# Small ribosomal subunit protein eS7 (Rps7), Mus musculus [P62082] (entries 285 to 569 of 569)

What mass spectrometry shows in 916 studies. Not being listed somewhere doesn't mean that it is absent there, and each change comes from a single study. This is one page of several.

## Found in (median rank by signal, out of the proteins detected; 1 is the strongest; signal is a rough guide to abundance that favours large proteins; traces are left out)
  muscle [no. 650 of 3500 (2 studies, 630 to 670)]
  retina [no. 670 of 3800 (14 studies, middle half 500 to 860)]
  mixed forebrain culture [no. 640 of 3300 (1 study)]
  trachea [no. 400 of 1300 (1 study)]
  heart infarct border zone [no. 600 of 2900 (1 study)]
  quadriceps muscle [no. 620 of 3100 (3 studies, 600 to 1100)]
  embryonic heart ventricle [no. 250 of 500 (1 study)]
  cerebral cortex [no. 800 of 4800 (14 studies, middle half 600 to 1500)]
  circle of Willis [no. 740 of 4000 (1 study)]
  LLC cells [no. 880 of 5500 (1 study)]
  forebrain [no. 820 of 4700 (2 studies)]
  medial prefrontal cortex [no. 590 of 2400 (1 study)]
  cortical cultures [no. 620 of 2700 (2 studies, 560 to 680)]
  tendon [no. 670 of 3000 (2 studies, 380 to 960)]
  activated CD4+ T cells [no. 840 of 4600 (2 studies, 830 to 840)]
  peritoneal mast cells [no. 840 of 4700 (1 study)]
  cortical GFP-negative cells [no. 790 of 3900 (2 studies, 330 to 1200)]
  striatum [no. 870 of 4700 (11 studies, middle half 680 to 1500)]
  nucleus pulposus [no. 830 of 4300 (1 study)]
  aortic root [no. 630 of 2400 (1 study)]
  hippocampus [no. 830 of 4100 (41 studies, middle half 580 to 1100)]
  dorsal root ganglion macrophages [no. 560 of 1900 (1 study)]
  hepatocellular carcinoma tumor [no. 430 of 1100 (1 study)]
  hepatocytes [no. 840 of 3900 (5 studies, 84 to 2000)]
  periodontal ligament [no. 300 of 500 (1 study)]
  1-cell embryo [no. 600 of 2000 (2 studies, 400 to 810)]
  synovial fluid [no. 610 of 2000 (1 study)]
  prefrontal cortex [no. 1000 of 5600 (4 studies, 770 to 1400)]
  left ventricle [no. 940 of 4600 (7 studies, 160 to 2700)]
  flexor digitorum brevis muscle [no. 570 of 1700 (1 study)]
  astrocytes [no. 1200 of 6800 (2 studies, 540 to 1800)]
  J774A.1 cells (Mus musculus with Mycobacterium smegmatis) [no. 300 of 430 (1 study)]
  cortex [no. 740 of 2500 (3 studies, 720 to 830)]
  hematopoietic stem cells [no. 570 of 1500 (3 studies, 100 to 580)]
  sperm [no. 960 of 4200 (3 studies, 870 to 1100)]
  ML-1 cells [no. 1200 of 7000 (1 study)]
  nucleus accumbens [no. 650 of 1900 (3 studies, 530 to 790)]
  hypothalamus [no. 1000 of 4600 (8 studies, middle half 860 to 1200)]
  back skin dermis [no. 650 of 1900 (1 study)]
  aorta [no. 900 of 3600 (5 studies, 560 to 2200)]
  corpus callosum [no. 1100 of 5100 (2 studies, 870 to 1300)]
  kidney cortex [no. 650 of 1700 (2 studies, 410 to 890)]
  B16 cells [no. 1200 of 5600 (1 study)]
  thalamus [no. 1100 of 5200 (2 studies, 990 to 1300)]
  bone marrow inflammatory monocytes [no. 1300 of 6700 (1 study)]
  small mesenteric artery [no. 520 of 1100 (1 study)]
  4-cell embryo [no. 750 of 2000 (3 studies, 650 to 1100)]
  right ventricle [no. 1200 of 4800 (4 studies, 500 to 1800)]
  rectus femoris muscle [no. 880 of 2700 (1 study)]
  cerebrospinal fluid [no. 900 of 2800 (1 study)]
  lung endothelial cells [no. 530 of 900 (1 study)]
  blood plasma [no. 750 of 1700 (2 studies, 610 to 900)]
  ear dermis [no. 810 of 2000 (1 study)]
  abscess interface (Mus musculus with Staphylococcus aureus) [no. 860 of 2200 (1 study)]
  cecal submucosal edema [no. 840 of 2100 (1 study)]
  skeletal muscle endothelial cells [no. 530 of 810 (1 study)]
  2-cell embryo [no. 820 of 1800 (2 studies, 780 to 850)]
  TtT/GF cells [no. 850 of 2000 (1 study)]
  ventral tegmental area [no. 1100 of 3200 (1 study)]
  lacrimal gland [no. 760 of 1500 (1 study)]
  kidney abscess (Mus musculus with Staphylococcus aureus) [no. 920 of 2100 (1 study)]
  lung neutrophils [no. 1300 of 4000 (2 studies, 950 to 1600)]
  aortic arch [no. 900 of 1900 (2 studies, 810 to 980)]
  urine [no. 920 of 2000 (1 study)]
  left atrium [no. 1500 of 5300 (2 studies, 570 to 2500)]
  suprachiasmatic nucleus [no. 830 of 1500 (1 study)]
  right atrium [no. 1700 of 5500 (2 studies, 690 to 2600)]
  diaphragm [no. 1900 of 6100 (1 study)]
  ventral mesencephalon [no. 980 of 1500 (1 study)]
  hepatoma cells [no. 2800 of 8600 (1 study)]
  inhibitory forebrain neurons [no. 2400 of 3800 (1 study)]
  midbrain [no. 3000 of 5100 (1 study)]

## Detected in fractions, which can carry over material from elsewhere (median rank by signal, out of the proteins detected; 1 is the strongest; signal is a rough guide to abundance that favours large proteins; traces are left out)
  T-cell blasts, exosomes [no. 8 of 3100 (1 study)]
  neocortex, 80S ribosomes [no. 12 of 2200 (1 study)]
  MC3T3-E1 cells, matrix vesicles [no. 17 of 1600 (1 study)]
  neocortex, polysomes [no. 31 of 2000 (1 study)]
  J774 macrophages, light membranes [no. 39 of 3100 (1 study)]
  cortical neurons, membranes [no. 31 of 1900 (1 study)]
  embryonic stem cells, mitotic chromosomes [no. 51 of 3100 (1 study)]
  embryonic stem cells, nucleus [no. 62 of 4200 (3 studies, 30 to 340)]
  mesothelial cells, cytosol [no. 64 of 4200 (1 study)]
  GT1-7 cells, mitochondria [no. 64 of 3400 (1 study)]
  bone marrow-derived dendritic cells, phagosomes [no. 52 of 2300 (1 study)]
  liver, nuclear extract [no. 94 of 6500 (1 study)]
  cancer-associated fibroblasts, culture medium [no. 70 of 3400 (1 study)]
  small intestinal epithelial cells, cytosol [no. 85 of 4900 (1 study)]
  macrophages, ribosomes [no. 48 of 1400 (1 study)]
  C2C12 cells, cytoplasm [no. 110 of 6900 (1 study)]
  embryonic stem cells, ribosome-associated proteins [no. 35 of 730 (1 study)]
  embryonic tissues, ribosomes [no. 31 of 570 (1 study)]
  GT1-7 cells, light organelle pellet [no. 80 of 3500 (1 study)]
  Neuro-2a cells, soluble fraction [no. 48 of 1300 (1 study)]
  iKras PDAC cells, RNA-bound proteins (OOPS interface) [no. 67 of 2200 (1 study)]
  embryonic stem cells, ribosome pellet [no. 41 of 730 (1 study)]
  frontal cortex, synaptosomes [no. 84 of 3000 (1 study)]
  kidney, nuclear extract [no. 130 of 7200 (1 study)]
  bone marrow, cytoplasm [no. 130 of 7300 (1 study)]
  C2C12 cells, nucleus [no. 120 of 5800 (1 study)]
  B16-F10 cells, protein aggregates [no. 68 of 1400 (1 study)]
  embryonic stem cells, cytosol [no. 120 of 3300 (1 study)]
  embryonic stem cells, acid-extracted histones [no. 70 of 1200 (1 study)]
  brown adipocytes, mitochondria [no. 120 of 3200 (1 study)]
  brain, pericentric heterochromatin [no. 110 of 2800 (1 study)]
  pluripotent stem cells, chromatin [no. 160 of 5600 (1 study)]
  mesothelial cells, membranes [no. 160 of 6000 (1 study)]
  T-cell blasts, T-cell immunological synaptosomes [no. 120 of 3300 (1 study)]
  cerebral cortex, cytosol [no. 200 of 8200 (1 study)]
  cortical neuron soma, soma [no. 170 of 5800 (1 study)]
  iKras PDAC cells, OOPS organic phase [no. 120 of 2600 (1 study)]
  hepatic stellate cells, cytosol [no. 130 of 3100 (1 study)]
  RAW264.7 cells, phagosomes [no. 140 of 2800 (1 study)]
  small intestinal epithelial cells, membranes [no. 210 of 6400 (1 study)]
  inferior colliculus, synaptosome-enriched P2 fraction [no. 200 of 4700 (1 study)]
  hippocampus, cytosol [no. 260 of 7800 (1 study)]
  MC38 cells, culture medium [no. 120 of 1800 (1 study)]
  brain, nucleus [no. 160 of 3100 (1 study)]
  forebrain, ribosome-enriched fraction [no. 60 of 400 (1 study)]
  testis, 80S ribosomes [no. 120 of 1400 (1 study)]
  embryonic fibroblasts, chromatin gradient fraction 4 [no. 150 of 1900 (1 study)]
  lung, nuclear extract [no. 300 of 7400 (1 study)]
  embryonic fibroblasts, chromatin gradient fraction 3 [no. 120 of 990 (1 study)]
  liver, pericentric heterochromatin [no. 170 of 2100 (1 study)]
  E0771 LM2 cells, plasma membrane [no. 220 of 3300 (1 study)]
  Neuro-2a cells, insoluble fraction [no. 110 of 800 (1 study)]
  liver, nucleus [no. 220 of 2800 (1 study)]
  lens, membranes [no. 76 of 330 (1 study)]
  liver, post-nuclear supernatant [no. 260 of 3800 (1 study)]
  stem cells, chromatin [no. 280 of 4300 (1 study)]
  MIN6 cells, extracellular vesicles [no. 140 of 1100 (1 study)]
  heart, decellularized extracellular matrix [no. 230 of 2600 (1 study)]
  brain, extracellular vesicles [no. 280 of 3700 (1 study)]
  kidney, ribosomes [no. 83 of 310 (1 study)]
  brain, ribosomes [no. 87 of 340 (1 study)]
  embryonic fibroblasts, cytoplasm [no. 220 of 2000 (1 study)]
  embryonic fibroblasts, membranes [no. 300 of 3700 (1 study)]
  embryonic fibroblasts, chromatin gradient fraction 5 [no. 120 of 570 (1 study)]
  placenta, extracellular vesicles [no. 180 of 1200 (1 study)]
  bronchoalveolar lavage fluid, extracellular vesicles [no. 96 of 330 (1 study)]
  brain endothelial cells, culture medium [no. 240 of 2000 (1 study)]
  embryonic stem cells, nuclear extract [no. 310 of 3200 (2 studies, 260 to 360)]
  9091 pancreatic cancer cells, culture medium [no. 290 of 2700 (1 study)]
  liver, cytoplasm [no. 460 of 6600 (1 study)]
  embryonic fibroblasts, chromatin gradient fraction 2 [no. 250 of 1900 (1 study)]
  bone marrow-derived macrophages, phagosomes [no. 260 of 2100 (1 study)]
  bone marrow c-Kit+ cells, culture medium [no. 190 of 1000 (1 study)]
  intestinal organoids, mitochondria [no. 300 of 2700 (1 study)]
  leptotene/zygotene spermatocytes, chromatin [no. 240 of 1700 (1 study)]
  spleen, integral membranes [no. 290 of 2200 (1 study)]
  heart left ventricle, soluble fraction [no. 380 of 3800 (1 study)]
  bone marrow neutrophils, neutrophil extracellular traps [no. 430 of 4600 (1 study)]
  C2C12 myotubes, culture medium [no. 220 of 1200 (1 study)]
  retina photoreceptor segments, photoreceptor segments [no. 360 of 3000 (1 study)]
  MH-S cells, extracellular vesicles [no. 440 of 4300 (1 study)]
  bone marrow, membranes [no. 620 of 8500 (1 study)]
  pachytene/diplotene/diakinesis spermatocytes, chromatin [no. 310 of 2000 (1 study)]
  skeletal muscle, soluble fraction [no. 380 of 3100 (1 study)]
  liver, mitochondria [no. 330 of 2200 (3 studies, 200 to 420)]
  induced regulatory T cells, cell surface [no. 340 of 2400 (1 study)]
  brain microvessels, microvascular fragments [no. 680 of 9100 (1 study)]
  skeletal muscle, insoluble fraction [no. 300 of 1800 (1 study)]
  RAW264.7 osteoclast-like cells, extracellular vesicles [no. 180 of 610 (1 study)]
  Engelbreth-Holm-Swarm sarcoma, extracellular matrix [no. 300 of 1600 (1 study)]
  brain, RNA-bound proteins (XRNAX) [no. 190 of 670 (1 study)]
  cerebral cortex, synaptic fraction [no. 310 of 1700 (1 study)]
  splenic dendritic cells, intracellular compartment [no. 300 of 1500 (1 study)]
  heart, membranes [no. 500 of 3800 (2 studies, 210 to 780)]
  hepatic stellate cells, membranes [no. 500 of 3900 (1 study)]
  primary hepatocytes, insoluble fraction [no. 380 of 2200 (1 study)]
  blood plasma, extracellular vesicles [no. 350 of 1500 (1 study)]
  pancreas, extracellular matrix-enriched fraction [no. 320 of 1200 (1 study)]
  splenic dendritic cells, plasma membrane [no. 340 of 1400 (1 study)]
  tail tendon, soluble fraction [no. 480 of 2600 (1 study)]
  cortical cultures, culture medium [no. 470 of 2500 (1 study)]
  spinal cord, insoluble fraction [no. 590 of 3800 (1 study)]
  brown adipose tissue, mitochondria [no. 510 of 2700 (2 studies, 340 to 680)]
  hippocampus, synaptosomes [no. 790 of 6400 (2 studies, 470 to 1100)]
  liver, extracellular vesicles [no. 360 of 1400 (1 study)]
  8661 pancreatic cancer cells, culture medium [no. 510 of 2600 (1 study)]
  bone marrow neutrophils, neutrophil extracellular traps (Mus musculus with SFTS virus) [no. 640 of 4200 (1 study)]
  liver, membranes [no. 590 of 3500 (1 study)]
  SCLC cells, extracellular vesicles [no. 480 of 2300 (1 study)]
  cerebral cortex, synaptosomes [no. 890 of 6400 (2 studies, 530 to 1200)]
  cortical cultures, culture medium (Mus musculus with Human alphaherpesvirus 1) [no. 560 of 2600 (1 study)]
  hippocampus, soluble fraction [no. 430 of 1500 (1 study)]
  primary hepatocytes, culture medium [no. 610 of 2900 (1 study)]
  adipocytes, extracellular vesicles [no. 480 of 1800 (1 study)]
  embryonic stem cells, chromatin [no. 670 of 3400 (6 studies, 370 to 920)]
  retina outer nuclear layer, outer nuclear layer [no. 660 of 3200 (1 study)]
  B16-F10 cells, extracellular vesicles [no. 460 of 1500 (1 study)]
  retina, membranes [no. 610 of 2600 (2 studies, 320 to 900)]
  brain and spinal cord, myelin [no. 820 of 4400 (1 study)]
  brain, mitochondria [no. 550 of 1900 (1 study)]
  epiblast stem cells, chromatin [no. 820 of 4000 (1 study)]
  astrocytes, culture medium [no. 770 of 3400 (1 study)]
  gonadal white adipocytes, culture medium [no. 1300 of 6900 (1 study)]
  early differentiated embryonic stem cells, chromatin [no. 1200 of 4200 (1 study)]

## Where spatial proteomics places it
  40s ribosomal subunit [E14TG2a cells]
  40S ribosome [E14TG2a cells]

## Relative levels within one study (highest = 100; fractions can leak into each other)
  left ventricle 100, right ventricle 74, left atrium 51, right atrium 38
  spleen 100, thymus 91, lung 47, kidney 16
  blastocyst 100, morula 53, 8-cell embryo 33, MII oocytes 24, down to late 2-cell embryo 14
  liver 100, kidney 49, brain 29
  liver 100, bone marrow 99, spleen 82, stomach 48, down to brain 22
  dorsal root ganglion 100, paw skin 62, dorsal spinal cord 40, sciatic nerve 15
  fractions of 4T1 cells: 2800 g pellet 100, large extracellular vesicles 49, small extracellular vesicles 36, blebbisomes 14, down to motile vesicles 1

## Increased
  mouse oocytes and preimplantation embryos | 8-cell embryo vs 4-cell embryo | 2.3× (n=3)
  aorta of Ldlr-deficient mice | high-fat diet vs regular chow diet, 6 months | 1.9× (n=4)
  primary B cells from mouse lymph nodes, activated in culture | LPS + IL-4 stimulation vs naive | 3.5× (n=3)
  primary B cells from mouse lymph nodes | activated vs naive | 2.2× (n=3)
  CD19+ B cells sorted from lymph nodes of adult C57BL/6 mice | LPS and IL-4 (24 h) vs naive | 2.1× (n=3)
  B cells purified from lymph nodes of adult C57BL/6 mice | anti-CD40 + IL-4 (40 h) vs naive | 1.6× (n=3)
  B cells purified from lymph nodes of adult C57BL/6 mice | anti-IgM (40 h) vs naive | 2.1× (n=3)
  B cells purified from lymph nodes of adult C57BL/6 mice | anti-IgM + anti-CD40 (40 h) vs naive | 2.2× (n=3)
  B cells purified from lymph nodes of adult C57BL/6 mice | anti-IgM + anti-CD40 + IL-4 (40 h) vs naive | 2× (n=3)
  B cells purified from lymph nodes of adult C57BL/6 mice | anti-IgM + IL-4 (40 h) vs naive | 1.8× (n=3)
  blastocysts from C57BL/6J female x PWK/PhJ male mice, cultured in vitro from 8-cell embryos vs full-grown oocytes of C57BL/6J female mice | blastocyst vs full-grown oocyte | 3.6× (n=2)
  flow-sorted bone marrow neutrophils of adult mice | Candida albicans infection (5 days) vs PBS injection | 1.7× (n=3)
  cultured Kras-driven mouse cancer cells (PMXS vector control line) | interferon gamma vs untreated | 1.4× (n=3)
  CD8+ T cells from wild-type mice | CD3/CD28 stimulation for 48 h vs not stimulated, Foxk1 knockout | 1.9× (n=4)
  cochleae of male BALB/c mice vs cochleae of adult male BALB/c mice | neonatal vs normal-hearing adult | 3.3× (n=3)
  decellularized extracellular matrix of colon from mice | DSS colitis day 80 vs healthy | 1.6× (n=5)
  EpCAM+ colonic epithelial cells sorted from distal colon of C57BL/6 mice | C. rodentium-attached vs non-attached cells, CRM12 infection at 6 dpi | 1.3× (n=3)
  ribosome-associated proteins enriched by RAPIDASH from mouse E14 embryonic stem cells vs ribosome-containing sucrose cushion pellet from mouse E14 embryonic stem cells | RAPIDASH eluate vs sucrose cushion pellet | 1.4× (n=3)
  epididymal visceral white adipose tissue of mice | 8 weeks high-fat diet vs 8 weeks regular chow | 1.5× (n=5)
  heart tissue of mice | heterozygous Chchd10 mutant knock-in vs wild type | 1.7× (n=4)
  intestinal epithelial cells isolated from the colon of mice | wild-type Citrobacter rodentium infection vs uninfected | 1.3× (n=2)
  extracellular vesicles from J774 mouse macrophage cultures | Coxiella burnetii infection vs uninfected | 1.6×
  mitochondria isolated from liver of adult C3H/HeJ mice | DEN-induced tumor vs saline-treated liver | 1.6× (n=8)
  liver of LAP-tTA/tetO-MYC mice | MYC-driven hepatocellular carcinoma (MYC on) vs normal liver (MYC off) | 2.2× (n=9)
  livers of adult female mice after 24 h fasting | hepatocyte Tsc1 knockout with RagA GTP vs wild type | 1.3× (n=4)
  cultured primary mouse mast cells | IgE and IL-33 vs untreated | 1.6× (n=4)
  cultured primary mouse mast cells | IL-4 and IL-33 vs untreated | 1.6× (n=4)
  CD11b-positive microglia isolated from cerebrum of mice | APP NL-G-F knock-in vs wild type, 12 months old | 1.7× (n=3)
  oocyte-like cells (mini-oocytes) induced in culture from mouse embryonic stem cells vs fully grown oocytes collected from ovaries of mice | 4F mini-oocytes (day 21) vs in vivo fully grown oocytes | 1.9× (n=3)
  oocyte-like cells (mini-oocytes) induced in culture from mouse embryonic stem cells vs fully grown oocytes collected from ovaries of mice | 8F mini-oocytes (day 21) vs in vivo fully grown oocytes | 1.6× (n=3)
  mouse oocytes and preimplantation embryos | morula vs 8-cell embryo | 1.5× (n=3)
  naive CD4+ T cells purified from spleens of mice | 24 h activation with anti-CD3/CD28 vs resting, young mice | 2.1× (n=3)
  primary hepatocytes isolated from liver of adult male C57BL/6NTac mice and 2D-cultured vs liver of adult male C57BL/6NTac mice | 24 h 2D culture of primary hepatocytes vs whole liver | 2.4× (n=8)
  serum-free conditioned medium of mouse RAW264.7 macrophage cells | DMXAA (4 h) vs DMSO | 1.6× (n=3)
  right ventricle of mice | Pkp2 conditional knockout vs control | 1.5× (n=5)
  laser-microdissected type I fibers of soleus and tibialis anterior muscle from mice | homozygous R349P desmin knock-in vs wild type, type I fibers | 2.2× (n=3)
  laser-microdissected type IIa fibers of soleus and tibialis anterior muscle from mice | homozygous R349P desmin knock-in vs wild type, type IIa fibers | 3.7× (n=3)
  flow-sorted splenic CD4+ T cells from Plasmodium chabaudi-infected mice at day 6 of infection | activated (CD11a-positive) vs control (CD11a-negative) CD4+ T cells, in P2rx7 knockout mice | 1.6× (n=3)
  tears of adult female mice | corneal abrasion (18 h) vs basal, in Pax6+/+ mice | 1.7× (n=5)

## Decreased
  conditioned medium of lethally irradiated mouse 3T3-J2 fibroblast feeder cells | low-quality vs standard-quality feeder layer, medium at 16 h | 2.1× (n=3)
  secreted proteins in concentrated culture supernatant of mouse 9091 pancreatic cancer cells | trametinib plus nintedanib (3 days) vs untreated | 1.5× (n=3)
  secreted proteins in concentrated culture supernatant of mouse 9091 pancreatic cancer cells | trametinib plus nintedanib (7 days) vs untreated | 1.7× (n=3)
  primary B cells from mouse lymph nodes, activated in culture | rapamycin vs no rapamycin, both with anti-IgM + anti-CD40 + IL-4 | 1.6× (n=3)
  primary B cells from mouse lymph nodes | MYCi361 vs untreated, both activated | 1.6× (n=3)
  mouse Ba/F3 cells expressing FLT3-ITD with the insertion in the tyrosine kinase domain | quizartinib (24 h) vs untreated | 1.6× (n=4)
  conditioned medium (secretome) of cultured wild-type mouse bone marrow-derived macrophages | M1 polarisation vs M0, wild-type macrophages | 1.8× (n=4)
  brain of C57BL/6J mice | 4 weeks vs 1 week of age | 1.7× (n=9)
  cultured mouse cells with mutant ZNG1 vs cultured mouse cells with wild-type ZNG1 | ZNG1 mutant vs wild type, both with Beng50 | 1.6× (n=4)
  mouse embryonic fibroblasts and early iPSC colonies during reprogramming with Yamanaka factors | CYLD-deficient vs wild-type, day 3 of reprogramming | 1.5× (n=3)
  chromatin purified by SPACE from 46C mouse embryonic stem cells | 2i + LIF medium vs serum + LIF medium | 1.8× (n=2)
  kidney of male mice | ischemia-reperfusion injury vs sham, both on methionine-deprived diet | 2× (n=3)
  kidney of male mice | methionine-deprived diet vs control diet, both after ischemia-reperfusion injury | 1.9× (n=3)
  matrix vesicles isolated from extracellular matrix of MC3T3-E1 mouse osteoblast cultures | day 21 vs day 7 of osteogenic differentiation | 3.5× (n=3)
  SILAC heavy-labelled mouse MIN6 insulinoma cells | lean-mouse adipocyte EVs (SEC) vs vehicle | 2.7× (n=4)
  right ventricle of male C57BL/6J mice | old (20 months) vs young (3 months) | 2.1× (n=5)
  myofibrillar fraction of gastrocnemius muscle of male CD2F1 mice | C26 cancer cachexia vs saline-injected control | 1.5× (n=6)

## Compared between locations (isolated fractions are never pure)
  extracellular vesicles from mouse 4T1 breast cancer cells | MoVes vs small EVs | 33× lower (n=3)
  extracellular vesicles from mouse 4T1 breast cancer cells | MoVes vs large EVs | 60× lower (n=3)
  Mus musculus brain | MDVs vs parental mitochondria, PINK1 wild-type | 4.4× higher (n=3)
  Mus musculus | brain capillary fraction vs whole brain lysate | 1.7× higher (n=4)
  Mus musculus | GFP-positive interneurons vs GFP-negative cells, both sham | 1.8× higher (n=6)
  Mus musculus | dorsal spinal cord vs dorsal root ganglia | 2.4× lower (n=6)
  Mus musculus | kidney vs brain | 1.7× higher (n=2)
  Mus musculus nuclear extract | kidney vs liver, ZT4 | 1.5× lower (n=3)
  Mus musculus nuclear extract | kidney vs liver, ZT7 | 3× lower (n=3)
  Mus musculus nuclear extract | kidney vs liver, ZT10 | 1.8× lower (n=3)
  heart tissue of mice | left atrium vs left ventricle | 1.8× lower (n=3)
  Mus musculus | liver vs brain | 3.5× higher (n=2)
  Mus musculus | lung vs kidney | 2.4× higher (n=3)
  Mus musculus membranes | lung vs liver | 2.2× lower (n=3)
  Mus musculus nuclear extract | lung vs liver, ZT7 | 3.6× lower (n=3)
  Mus musculus nuclear extract | lung vs liver, ZT10 | 3.4× lower (n=3)
  mouse neural stem cells | nucleus vs cytosol | 1.6× lower (n=4)
  Mus musculus | preCFU-E vs preMegE, both wild type | 1.8× higher (n=3)
  Mus musculus | outer nuclear layer vs photoreceptor segments, in control mice | 2.3× lower (n=6)
  heart tissue of mice | right atrium vs right ventricle | 1.9× lower (n=3)
  Mus musculus T-cell blasts | TIS vs parental cell lysate | 2.2× higher (n=3)
  Mus musculus T-cell blasts | exosomes vs parental cell lysate | 27× higher (n=3)
  Mus musculus T-cell blasts | TIS vs parental cell lysate | 4× higher (n=3)
  Mus musculus T-cell blasts | exosomes vs parental cell lysate | 4.6× higher (n=3)